chia.1, chitinase, Danio rerio

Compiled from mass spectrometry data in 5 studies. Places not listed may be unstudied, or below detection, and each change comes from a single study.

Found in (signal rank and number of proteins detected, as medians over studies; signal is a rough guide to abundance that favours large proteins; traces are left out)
* gastrointestinal tract — #8 of 1700 (1 study)
* gut — #170 of 480 (1 study)
* sperm — #1100 of 4700 (1 study)
* liver — #1500 of 3000 (2 studies, 360 to 2600)